F40A3.3 Phosphatidylethanolamine-binding protein homolog F40A3.3, Caenorhabditis elegans

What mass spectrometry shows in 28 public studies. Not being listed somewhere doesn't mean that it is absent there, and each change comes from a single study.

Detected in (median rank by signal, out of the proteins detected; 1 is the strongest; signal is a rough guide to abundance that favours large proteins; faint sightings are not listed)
dauer larva	#310 of 3100 (1 study)
L4 larva	#530 of 3800 (2 studies, 500 to 570)
embryo	#440 of 1900 (1 study)
whole body	#740 of 4900 (10 studies, middle half 490 to 910)
whole organism	#690 of 4100 (6 studies, 560 to 2500)
larva	#680 of 3300 (1 study)
young adult	#1000 of 4900 (1 study)
adult worm	#700 of 2100 (1 study)
whole worm	#650 of 1400 (1 study)
gonad	#930 of 2500 (1 study)
gravid adult	#1300 of 3400 (1 study)
intestine	#1100 of 2100 (1 study)
whole animal	#2000 of 4700 (2 studies, 1700 to 2200)

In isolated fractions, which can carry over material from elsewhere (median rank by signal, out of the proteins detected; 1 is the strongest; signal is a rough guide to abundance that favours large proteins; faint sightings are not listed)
whole-animal lysate, soluble fraction	#240 of 4000 (1 study)
L4 larva, mitochondria	#1500 of 5900 (1 study)

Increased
day 5 vs day 1 of adulthood, wild type, in whole adult C. elegans worms: 1.6× (n=4)
daf-2(e1370) vs wild type, both at day 15 of adulthood, in whole adult C. elegans worms: 1.8× (n=4)

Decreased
L3 larvae (exiting dauer) vs dauer larvae, in whole daf-2(e1370) mutant Caenorhabditis elegans larvae: 2.5× (n=3)
day 6 vs day 0, wild type, in insoluble protein aggregates from Caenorhabditis elegans: 3.1× (n=3)